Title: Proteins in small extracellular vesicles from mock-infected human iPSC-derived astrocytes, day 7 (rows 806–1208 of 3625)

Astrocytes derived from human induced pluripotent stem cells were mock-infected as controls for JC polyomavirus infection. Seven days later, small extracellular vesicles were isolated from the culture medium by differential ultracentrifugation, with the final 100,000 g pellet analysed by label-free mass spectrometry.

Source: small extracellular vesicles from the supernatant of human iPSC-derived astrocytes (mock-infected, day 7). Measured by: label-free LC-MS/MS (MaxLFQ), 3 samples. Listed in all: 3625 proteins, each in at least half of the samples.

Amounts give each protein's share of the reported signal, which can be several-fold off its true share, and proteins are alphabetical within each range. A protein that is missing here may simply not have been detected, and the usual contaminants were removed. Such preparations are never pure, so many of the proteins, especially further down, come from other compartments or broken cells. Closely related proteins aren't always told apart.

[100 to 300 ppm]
  ADAMTSL1 [Q8N6G6] [annotated in: secreted and extracellular space]
  ADD1 [P35611] [annotated in: cytoplasm and cytoskeleton]
  AK2 [P54819] [annotated in: mitochondrion]
  AKR1B1 [P15121] [annotated in: cytoplasm]
  ANXA3 [P12429]
  AP2A2 [O94973] [annotated in: cell membrane and membrane]
  AP2M1 [Q96CW1] [annotated in: cell membrane and membrane]
  APEH [P13798] [annotated in: cytoplasm]
  APMAP [Q9HDC9] [annotated in: membrane]
  APOE [P02649] [annotated in: secreted and extracellular space]
  APRT [P07741] [annotated in: cytoplasm]
  ARCN1 [P48444] [annotated in: cytoplasm and Golgi]
  ARPC1B [O15143] [annotated in: cytoplasm and cytoskeleton]
  ASNS [P08243]
  ATP1B1 [P05026] [annotated in: cell membrane and apical cell membrane]
  ATP6V0A1 [Q93050] [annotated in: cytoplasmic vesicle and clathrin-coated vesicle membrane]
  BIN1 [O00499] [annotated in: nucleus and cytoplasm]
  BLVRA [P53004] [annotated in: cytoplasm and cytosol]
  BOLA2 [Q9H3K6] [annotated in: cytoplasm and nucleus]
  CAPNS1 [P04632] [annotated in: cytoplasm and cell membrane]
  CARS1 [P49589] [annotated in: cytoplasm]
  CBS [P35520] [annotated in: cytoplasm and nucleus]
  CD109 [Q6YHK3] [annotated in: cell membrane]
  CDCP1 [Q9H5V8] [annotated in: cell membrane and secreted]
  CDH13 [P55290] [annotated in: cell membrane and cytoplasm]
  CHMP1A [Q9HD42] [annotated in: cytoplasm and endosome membrane]
  CHMP1B [Q7LBR1] [annotated in: cytoplasm and cytosol]
  CHMP3 [Q9Y3E7] [annotated in: cytoplasm and cytosol]
  CLTB [P09497] [annotated in: cytoplasmic vesicle membrane and membrane]
  COL11A1 [P12107] [annotated in: secreted and extracellular space]
  COPB1 [P53618] [annotated in: cytoplasm and Golgi]
  COPG1 [Q9Y678] [annotated in: cytoplasm and Golgi]
  CTNNA2 [P26232] [annotated in: cell membrane and cytoplasm]
  CYB5R3 [P00387] [annotated in: endoplasmic reticulum and mitochondrion]
  CYRIB [Q9NUQ9] [annotated in: membrane and mitochondrion]
  DCTN3 [O75935] [annotated in: cytoplasm and cytoskeleton]
  DCTN4 [Q9UJW0] [annotated in: cytoplasm and cytoskeleton]
  DDX1 [Q92499] [annotated in: nucleus and cytoplasm]
  DYNC1LI2 [O43237] [annotated in: cytoplasm and cytoskeleton]
  EIF3A [Q14152] [annotated in: cytoplasm]
  EIF5 [P55010] [annotated in: cytoplasm]
  EIF5B [O60841] [annotated in: cytoplasm]
  ELOC [Q15369] [annotated in: nucleus]
  EPHA4 [P54764] [annotated in: cell membrane and cell projection]
  EPHB3 [P54753] [annotated in: cell membrane and cell projection]
  ESYT1 [Q9BSJ8] [annotated in: endoplasmic reticulum and cell membrane]
  FAM171A1 [Q5VUB5] [annotated in: cell membrane]
  FKBP10 [Q96AY3] [annotated in: endoplasmic reticulum]
  FSTL1 [Q12841] [annotated in: secreted]
  GIPC1 [O14908] [annotated in: cytoplasm and membrane]
  GLOD4 [Q9HC38] [annotated in: mitochondrion]
  GRB2 [P62993] [annotated in: nucleus and cytoplasm]
  GREM1 [O60565] [annotated in: secreted]
  GRHPR [Q9UBQ7]
  HSPE1 [P61604] [annotated in: mitochondrion]
  HUWE1 [Q7Z6Z7] [annotated in: cytoplasm and nucleus]
  IGF2BP3 [O00425] [annotated in: nucleus and cytoplasm]
  ITPA [Q9BY32] [annotated in: cytoplasm]
  KIF26B [Q2KJY2] [annotated in: cytoplasm and cytoskeleton]
  KTN1 [Q86UP2] [annotated in: endoplasmic reticulum]
  LMCD1 [Q9NZU5] [annotated in: cytoplasm and nucleus]
  LRATD2 [Q96KN1]
  MACROH2A1 [O75367] [annotated in: nucleus and chromosome]
  MEAK7 [Q6P9B6] [annotated in: membrane and cytoplasm]
  MMP14 [P50281] [annotated in: cell membrane and melanosome]
  MTAP [Q13126] [annotated in: cytoplasm and nucleus]
  MYLK [Q15746] [annotated in: cytoplasm and cell projection]
  NANS [Q9NR45]
  NEDD4L [Q96PU5] [annotated in: cytoplasm and Golgi]
  NLGN4X [Q8N0W4] [annotated in: cell membrane and postsynaptic density membrane]
  NOTCH2 [Q04721] [annotated in: cell membrane and nucleus]
  NUDC [Q9Y266] [annotated in: cytoplasm and cytoskeleton]
  NUDT5 [Q9UKK9] [annotated in: nucleus]
  PBXIP1 [Q96AQ6] [annotated in: cytoplasm and cytoskeleton]
  PCNA [P12004] [annotated in: nucleus]
  PDCD6 [O75340] [annotated in: endoplasmic reticulum and cytoplasmic vesicle]
  PDLIM5 [Q96HC4] [annotated in: postsynaptic density and presynapse]
  PFKM [P08237] [annotated in: cytoplasm]
  PGRMC1 [O00264] [annotated in: microsome membrane and smooth endoplasmic reticulum membrane]
  PLD3 [Q8IV08] [annotated in: endoplasmic reticulum and lysosome]
  PPFIBP1 [Q86W92] [annotated in: cytoplasm and cell cortex]
  PPME1 [Q9Y570]
  PPP1CB [P62140] [annotated in: cytoplasm and nucleus]
  PPP1R12A [O14974] [annotated in: cytoplasm and cytoskeleton]
  PPP1R7 [Q15435] [annotated in: nucleus]
  PSMA3 [P25788] [annotated in: cytoplasm and nucleus]
  PSMA4 [P25789] [annotated in: cytoplasm and nucleus]
  PSMB5 [P28074] [annotated in: cytoplasm and nucleus]
  PSMC1 [P62191] [annotated in: cytoplasm and nucleus]
  PSMD1 [Q99460]
  PSMD2 [Q13200]
  PSMD3 [O43242]
  PSMD4 [P55036]
  PTPRA [P18433] [annotated in: cell membrane and cell junction]
  PVR [P15151] [annotated in: cell membrane and secreted]
  RAB23 [Q9ULC3] [annotated in: cell membrane and cytoplasm]
  RAB6B [Q9NRW1] [annotated in: Golgi and endoplasmic reticulum]
  RACK1 [P63244] [annotated in: cell membrane and cytoplasm]
  RAP1GDS1 [P52306] [annotated in: cytoplasm and cytosol]
  RAP2B [P61225] [annotated in: recycling endosome membrane]
  RCN1 [Q15293] [annotated in: endoplasmic reticulum]
  RGS12 [O14924] [annotated in: nucleus and cytoplasm]
  RHOB [P62745] [annotated in: late endosome membrane and cell membrane]
  RO60 [P10155] [annotated in: cytoplasm]
  RPL26 [P61254] [annotated in: cytoplasm]
  RPL36 [Q9Y3U8] [annotated in: cytoplasm and cytosol]
  RPS21 [P63220] [annotated in: cytoplasm and cytosol]
  RTN4 [Q9NQC3] [annotated in: endoplasmic reticulum and cell membrane]
  SDK2 [Q58EX2] [annotated in: cell membrane and synapse]
  SEC13 [P55735] [annotated in: cytoplasmic vesicle and copii-coated vesicle membrane]
  SEC14L2 [O76054] [annotated in: cytoplasm and nucleus]
  SEC31A [O94979] [annotated in: cytoplasm and cytoplasmic vesicle]
  SEPTIN5 [Q99719] [annotated in: cytoplasm and cytoskeleton]
  SKP1 [P63208]
  SLC39A6 [Q13433] [annotated in: cell membrane and cell projection]
  SNX1 [Q13596] [annotated in: endosome membrane and Golgi]
  STAM [Q92783] [annotated in: cytoplasm and early endosome membrane]
  STX12 [Q86Y82] [annotated in: endosome membrane and Golgi]
  STX7 [O15400] [annotated in: early endosome membrane]
  SULF2 [Q8IWU5] [annotated in: endoplasmic reticulum and Golgi]
  TMED9 [Q9BVK6] [annotated in: endoplasmic reticulum and Golgi]
  TMEM132A [Q24JP5] [annotated in: Golgi and endoplasmic reticulum]
  TNFRSF10B [O14763] [annotated in: membrane]
  TOM1 [O60784] [annotated in: cytoplasm and endosome membrane]
  TPP2 [P29144] [annotated in: cytoplasm and nucleus]
  TXNDC5 [Q8NBS9] [annotated in: endoplasmic reticulum]
  UBE2M [P61081]
  UBE2V2 [Q15819]
  UBTD1 [Q9HAC8]
  UFM1 [P61960] [annotated in: nucleus and cytoplasm]
  VAMP3 [Q15836] [annotated in: early endosome membrane and recycling endosome membrane]
  VAMP5 [O95183] [annotated in: cell membrane and endomembrane system]
  VAPA [Q9P0L0] [annotated in: endoplasmic reticulum and cell membrane]
  VDAC2 [P45880] [annotated in: mitochondrion and membrane]
  VLDLR [P98155] [annotated in: cell membrane and membrane]
  VPS35 [Q96QK1] [annotated in: cytoplasm and membrane]
  VPS4B [O75351] [annotated in: late endosome membrane]
  XRCC6 [P12956] [annotated in: nucleus and chromosome]
  YKT6 [O15498] [annotated in: cytoplasm and cytosol]

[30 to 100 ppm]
  ABCC1 [P33527] [annotated in: cell membrane and basolateral cell membrane]
  ABCC3 [O15438] [annotated in: basolateral cell membrane and basal cell membrane]
  ACP2 [P11117] [annotated in: lysosome]
  ACTR1B [P42025] [annotated in: cytoplasm and cytoskeleton]
  ADAM12 [O43184] [annotated in: cell membrane and secreted]
  ADAM17 [P78536] [annotated in: cell membrane]
  ADAMTS14 [Q8WXS8] [annotated in: secreted and extracellular space]
  ADAMTS16 [Q8TE57] [annotated in: secreted and extracellular space]
  ADD3 [Q9UEY8] [annotated in: cytoplasm and cytoskeleton]
  AHCYL1 [O43865] [annotated in: endoplasmic reticulum and cytoplasm]
  AIMP1 [Q12904] [annotated in: nucleus and cytoplasm]
  AKR7A2 [O43488] [annotated in: mitochondrion and Golgi]
  ALDH1L1 [O75891] [annotated in: cytoplasm and cytosol]
  ALDH8A1 [Q9H2A2] [annotated in: cytoplasm]
  ALDOC [P09972]
  ANK2 [A0A5F9ZH30]
  ANKFY1 [Q9P2R3] [annotated in: cytoplasm and endosome membrane]
  AOX1 [Q06278] [annotated in: cytoplasm]
  AP3D1 [O14617] [annotated in: cytoplasm and Golgi]
  ARF6 [P62330] [annotated in: cytoplasm and cytosol]
  ARL4C [P56559] [annotated in: cell projection and filopodium]
  ARL6IP5 [O75915] [annotated in: endoplasmic reticulum and cell membrane]
  ARVCF [O00192] [annotated in: cell junction and adherens junction]
  ATOX1 [O00244]
  ATP6V1D [Q9Y5K8] [annotated in: membrane and cytoplasmic vesicle]
  ATP6V1G1 [O75348] [annotated in: apical cell membrane]
  ATP6V1H [Q9UI12] [annotated in: cytoplasmic vesicle and clathrin-coated vesicle membrane]
  BMP1 [P13497] [annotated in: Golgi and secreted]
  BPGM [P07738]
  BROX [Q5VW32] [annotated in: nucleus]
  CA2 [P00918] [annotated in: cytoplasm and cell membrane]
  CACYBP [Q9HB71] [annotated in: nucleus and cytoplasm]
  CALD1 [F8WE61]
  CAPN5 [O15484]
  CAPS [Q13938] [annotated in: cytoplasm]
  CD99L2 [Q8TCZ2] [annotated in: cell membrane and cell junction]
  CDC42BPB [Q9Y5S2] [annotated in: cytoplasm and cell membrane]
  CDH11 [P55287] [annotated in: cell membrane]
  CFI [P05156] [annotated in: secreted and extracellular space]
  CHMP4A [Q9BY43] [annotated in: cytoplasmic vesicle membrane and late endosome membrane]
  CHMP5 [Q9NZZ3] [annotated in: cytoplasm and cytosol]
  CIRBP [Q14011] [annotated in: nucleus and nucleoplasm]
  CNN3 [Q15417]
  COL18A1 [P39060] [annotated in: secreted and extracellular space]
  COL5A1 [P20908] [annotated in: secreted and extracellular space]
  COPS8 [Q99627] [annotated in: cytoplasm and nucleus]
  CORO7 [P57737] [annotated in: Golgi and cytoplasmic vesicle]
  CPD [O75976] [annotated in: cell membrane]
  CRK [P46108] [annotated in: cytoplasm and cell membrane]
  CRKL [P46109]
  CRYZ [Q08257] [annotated in: cytoplasm]
  CSDE1 [O75534] [annotated in: cytoplasm and stress granule]
  CSNK2A1/CSNK2A3 [P68400] [annotated in: nucleus]
  CSTB [P04080] [annotated in: cytoplasm and nucleus]
  CTNND2 [Q9UQB3] [annotated in: nucleus and cell junction]
  CTPS1 [P17812] [annotated in: cytoplasm and cytosol]
  CTSC [P53634] [annotated in: lysosome]
  DCBLD2 [Q96PD2] [annotated in: membrane]
  DDT/DDTL [P30046] [annotated in: cytoplasm]
  DDX17 [Q92841] [annotated in: nucleus and nucleolus]
  DDX39B [Q13838] [annotated in: nucleus and cytoplasm]
  DDX3X [O00571] [annotated in: cell membrane and nucleus]
  DECR1 [Q16698] [annotated in: mitochondrion]
  DENR [O43583] [annotated in: cytoplasm]
  DST [Q03001] [annotated in: cytoplasm and cytoskeleton]
  DTNA [Q9Y4J8] [annotated in: cytoplasm and synapse]
  ECHS1 [P30084] [annotated in: mitochondrion]
  EEF1A2 [Q05639] [annotated in: endoplasmic reticulum]
  EIF1AY [O14602] [annotated in: cytoplasm]
  EIF2S2 [P20042] [annotated in: cytoplasm and cytosol]
  EIF3B [P55884] [annotated in: cytoplasm and stress granule]
  EIF3C/EIF3CL [Q99613] [annotated in: cytoplasm]
  EIF3J [O75822] [annotated in: cytoplasm]
  EIF4G1 [Q04637] [annotated in: cytoplasm and nucleus]
  ELOB [Q15370] [annotated in: nucleus]
  EPB41L1 [Q9H4G0] [annotated in: cytoplasm and cytoskeleton]
  EPB41L5 [Q9HCM4] [annotated in: cytoplasm and cell junction]
  ERC1 [Q8IUD2] [annotated in: cytoplasm and cytoskeleton]
  ERP44 [Q9BS26] [annotated in: endoplasmic reticulum]
  FAM114A1 [Q8IWE2] [annotated in: cytoplasm]
  FAS [P25445] [annotated in: cell membrane and membrane raft]
  FBLIM1 [Q8WUP2] [annotated in: cell junction and focal adhesion]
  FDPS [P14324] [annotated in: cytoplasm]
  FGFBP3 [Q8TAT2] [annotated in: secreted]
  FH [P07954] [annotated in: mitochondrion and cytoplasm]
  FIBCD1 [Q8N539] [annotated in: membrane]
  FKBP4 [Q02790] [annotated in: cytoplasm and cytosol]
  FLII [Q13045] [annotated in: nucleus and cytoplasm]
  FMNL3 [Q8IVF7] [annotated in: cytoplasm and cell membrane]
  FYN [P06241] [annotated in: cytoplasm and nucleus]
  FZD1 [Q9UP38] [annotated in: cell membrane]
  FZD7 [O75084] [annotated in: cell membrane and endosome membrane]
  G3BP1 [Q13283] [annotated in: cytoplasm and cytosol]
  GALK1 [P51570]
  GALNT2 [Q10471] [annotated in: Golgi and secreted]
  GBE1 [Q04446]
  GJC1 [P36383] [annotated in: cell membrane and cell junction]
  GLUL [P15104] [annotated in: cytoplasm and cytosol]
  GNAI1 [P63096] [annotated in: nucleus and cytoplasm]
  GNAO1 [P09471] [annotated in: cell membrane and membrane]
  GNS [P15586] [annotated in: lysosome]
  GPX1 [P07203] [annotated in: cytoplasm and mitochondrion]
  GSPT1 [P15170]
  GSTO1 [P78417] [annotated in: cytoplasm and cytosol]
  H1-3 [P16402] [annotated in: nucleus and chromosome]
  H2AC6/H2AC25/H2AC4 [Q93077] [annotated in: nucleus and chromosome]
  H2AZ2/H2AZ1 [Q71UI9] [annotated in: nucleus and chromosome]
  HAGH [Q16775] [annotated in: mitochondrion and cytoplasm]
  HEBP1 [Q9NRV9] [annotated in: cytoplasm]
  HEBP2 [Q9Y5Z4] [annotated in: cytoplasm and mitochondrion]
  HEG1 [Q9ULI3] [annotated in: cell membrane and cell junction]
  HGS [O14964] [annotated in: cytoplasm and early endosome membrane]
  HMOX2 [P30519] [annotated in: microsome membrane and endoplasmic reticulum]
  HNRNPA3 [P51991] [annotated in: nucleus]
  HNRNPC [P07910] [annotated in: nucleus]
  HNRNPH1 [P31943] [annotated in: nucleus and nucleoplasm]
  HNRNPM [P52272] [annotated in: nucleus and nucleolus]
  HPRT1 [P00492] [annotated in: cytoplasm]
  HSPA12A [O43301] [annotated in: cytoplasm and nucleus]
  IARS1 [P41252] [annotated in: cytoplasm and cytosol]
  ISYNA1 [Q9NPH2] [annotated in: cytoplasm]
  ITGA2 [P17301] [annotated in: membrane]
  KCTD12 [Q96CX2] [annotated in: presynaptic cell membrane and postsynaptic cell membrane]
  L3HYPDH [Q96EM0]
  LAMTOR1 [Q6IAA8] [annotated in: lysosome and late endosome membrane]
  LAMTOR2 [Q9Y2Q5] [annotated in: late endosome membrane and lysosome]
  LIMA1 [Q9UHB6] [annotated in: cytoplasm and cell junction]
  LMNB1 [P20700] [annotated in: nucleus]
  LRRC57 [Q8N9N7] [annotated in: membrane]
  LRRC59 [Q96AG4] [annotated in: microsome membrane and endoplasmic reticulum]
  LRSAM1 [Q6UWE0] [annotated in: cytoplasm]
  LSAMP [Q13449] [annotated in: cell membrane]
  LTA4H [P09960] [annotated in: cytoplasm]
  LUC7L2 [Q9Y383] [annotated in: nucleus and nucleoplasm]
  MAT2A [P31153]
  MCTS1/MCTS2 [Q9ULC4] [annotated in: cytoplasm]
  MICALL1 [Q8N3F8] [annotated in: recycling endosome membrane and late endosome membrane]
  MINK1 [Q8N4C8] [annotated in: cytoplasm and postsynaptic density]
  MPDZ [O75970] [annotated in: cell membrane and apical cell membrane]
  MPP2 [Q14168] [annotated in: cytoplasm and cytoskeleton]
  MPST [P25325] [annotated in: cytoplasm and mitochondrion]
  MVD [P53602] [annotated in: cytoplasm]
  MXRA5 [Q9NR99] [annotated in: secreted]
  MYDGF [Q969H8] [annotated in: secreted and endoplasmic reticulum]
  NAGK [Q9UJ70]
  NAMPT [P43490] [annotated in: nucleus and cytoplasm]
  NCALD [P61601]
  NECTIN3 [Q9NQS3] [annotated in: cell membrane and postsynaptic cell membrane]
  NEFL [P07196] [annotated in: cell projection and axon]
  NIT2 [Q9NQR4] [annotated in: cytoplasm]
  NME1 [P15531] [annotated in: cytoplasm and nucleus]
  NOS1AP [O75052] [annotated in: cell projection and filopodium]
  NSFL1C [Q9UNZ2] [annotated in: nucleus and Golgi]
  NTRK3 [Q16288] [annotated in: membrane]
  NUCB1 [Q02818] [annotated in: Golgi and cytoplasm]
  OLFML3 [Q9NRN5] [annotated in: secreted]
  OSBP [P22059] [annotated in: cytoplasm and cytosol]
  OSTF1 [Q92882] [annotated in: cytoplasm]
  OTC [P00480] [annotated in: mitochondrion]
  OTUB1 [Q96FW1] [annotated in: cytoplasm]
  OXSR1 [O95747] [annotated in: cytoplasm]
  PALS2 [Q9NZW5] [annotated in: membrane]
  PARP4 [Q9UKK3] [annotated in: cytoplasm and nucleus]
  PBDC1 [Q9BVG4]
  PCBD1 [P61457] [annotated in: cytoplasm and nucleus]
  PCDH1 [Q08174] [annotated in: cell junction and cell membrane]
  PCDH7 [O60245] [annotated in: cell membrane]
  PDCD5 [O14737]
  PDE1C [Q14123] [annotated in: lysosome]
  PFDN1 [O60925]
  PFDN5 [Q99471] [annotated in: nucleus and cytoplasm]
  PFDN6 [O15212]
  PFKL [P17858] [annotated in: cytoplasm]
  PHLDA3 [Q9Y5J5] [annotated in: cytoplasm and membrane]
  PIP4K2A [P48426] [annotated in: cell membrane and nucleus]
  PLAUR [Q03405] [annotated in: cell membrane and cell projection]
  PLEKHO2 [Q8TD55]
  PLOD1 [Q02809] [annotated in: rough endoplasmic reticulum membrane]
  PPFIA1 [Q13136] [annotated in: cytoplasm and cell cortex]
  PRKAA1 [Q13131] [annotated in: cytoplasm and nucleus]
  PRKAR1A [P10644] [annotated in: cell membrane]
  PRPH [P41219] [annotated in: cytoplasm and cytoskeleton]
  PSMB2 [P49721] [annotated in: cytoplasm and nucleus]
  PSMB7 [Q99436] [annotated in: cytoplasm and nucleus]
  PSMD10 [O75832] [annotated in: cytoplasm and nucleus]
  PSMD6 [Q15008]
  PSMD7 [P51665]
  PTBP1 [P26599] [annotated in: nucleus]
  PTMS [P20962]
  PTPA [Q15257] [annotated in: cytoplasm and nucleus]
  PTPRF [P10586] [annotated in: membrane]
  PTPRG [P23470] [annotated in: membrane]
  PXDN [Q92626] [annotated in: secreted and extracellular space]
  QDPR [P09417]
  RAB18 [Q9NP72] [annotated in: endoplasmic reticulum and Golgi]
  RAB35 [Q15286] [annotated in: cell membrane and membrane]
  RAD23B [P54727] [annotated in: nucleus and cytoplasm]
  RANGAP1 [P46060] [annotated in: cytoplasm and nucleus]
  RAP2A [P10114] [annotated in: midbody and cell projection]
  RAPH1 [Q70E73] [annotated in: cell membrane and cell projection]
  RASA3 [Q14644] [annotated in: cell membrane]
  RECK [O95980] [annotated in: cell membrane]
  RFTN2 [Q52LD8] [annotated in: cell membrane]
  RHBDF1 [Q96CC6] [annotated in: endoplasmic reticulum and Golgi]
  ROCK1 [Q13464] [annotated in: cytoplasm and cytoskeleton]
  RPL19 [P84098] [annotated in: cytoplasm]
  RPL27A [P46776] [annotated in: cytoplasm]
  RPL35 [P42766] [annotated in: cytoplasm]
  RPL36AL [Q969Q0] [annotated in: cytoplasm]
  RPL37A [P61513] [annotated in: cytoplasm]
  RPL38 [P63173] [annotated in: cytoplasm]
  RPS15 [P62841] [annotated in: cytoplasm]
  RTRAF [Q9Y224] [annotated in: nucleus and cytoplasm]
  SEC22B [O75396] [annotated in: endoplasmic reticulum and Golgi]
  SEC23A [Q15436] [annotated in: cytoplasmic vesicle and copii-coated vesicle membrane]
  SERBP1 [Q8NC51] [annotated in: cytoplasm and nucleus]
  SERPINE1 [P05121] [annotated in: secreted]
  SFPQ [P23246] [annotated in: nucleus and cytoplasm]
  SFRP2 [Q96HF1] [annotated in: secreted]
  SGTA [O43765] [annotated in: cytoplasm and nucleus]
  SH3GLB1 [Q9Y371] [annotated in: cytoplasm and Golgi]
  SHMT2 [P34897] [annotated in: mitochondrion and cytoplasm]
  SLC1A3 [P43003] [annotated in: cell membrane]
  SLC20A2 [Q08357] [annotated in: cell membrane and apical cell membrane]
  SLC2A1 [P11166] [annotated in: cell membrane and melanosome]
  SLC44A1 [Q8WWI5] [annotated in: cell membrane and mitochondrion]
  SLC44A2 [Q8IWA5] [annotated in: cell membrane and mitochondrion]
  SNTB2 [Q13425] [annotated in: membrane and cytoplasmic vesicle]
  SNX12 [Q9UMY4] [annotated in: membrane]
  SNX18 [Q96RF0] [annotated in: endomembrane system and endosome membrane]
  SNX2 [O60749] [annotated in: early endosome membrane and cell projection]
  SNX27 [Q96L92] [annotated in: early endosome membrane and cytoplasm]
  SRP14 [P37108] [annotated in: cytoplasm]
  SRP68 [Q9UHB9] [annotated in: cytoplasm and nucleus]
  SRP72 [O76094] [annotated in: cytoplasm and endoplasmic reticulum]
  SRP9 [P49458] [annotated in: cytoplasm]
  SRSF3 [P84103] [annotated in: nucleus and cytoplasm]
  SSB [P05455] [annotated in: nucleus]
  SSBP1 [Q04837] [annotated in: mitochondrion]
  STAMBP [O95630] [annotated in: nucleus and membrane]
  STAT3 [P40763] [annotated in: cytoplasm and nucleus]
  STUB1 [Q9UNE7] [annotated in: cytoplasm and nucleus]
  SWAP70 [Q9UH65] [annotated in: cytoplasm and cell membrane]
  TFPI [P10646] [annotated in: secreted and microsome membrane]
  TFRC [P02786] [annotated in: cell membrane and melanosome]
  TIGAR [Q9NQ88] [annotated in: cytoplasm and nucleus]
  TIPRL [O75663] [annotated in: cytoplasm]
  TMED10 [P49755] [annotated in: endoplasmic reticulum and Golgi]
  TMOD3 [Q9NYL9] [annotated in: cytoplasm and cytoskeleton]
  TNS3 [Q68CZ2] [annotated in: cell junction and focal adhesion]
  TOM1L1 [O75674] [annotated in: Golgi and endosome membrane]
  TRIM2 [Q9C040] [annotated in: cytoplasm]
  TRIP6 [Q15654] [annotated in: cytoplasm and cytoskeleton]
  TUFM [P49411] [annotated in: mitochondrion]
  TWF1 [Q12792] [annotated in: cytoplasm and cytoskeleton]
  TXNL1 [O43396] [annotated in: cytoplasm and nucleus]
  UBA6 [A0AVT1]
  UBE2D3 [P61077] [annotated in: cell membrane and endosome membrane]
  UBXN6 [Q9BZV1] [annotated in: cytoplasm and cytosol]
  USO1 [O60763] [annotated in: cytoplasm and cytosol]
  VARS1 [P26640]
  VPS37C [A5D8V6] [annotated in: late endosome membrane]
  WNT5B [Q9H1J7] [annotated in: secreted and extracellular space]
  YES1 [P07947] [annotated in: cell membrane and cytoplasm]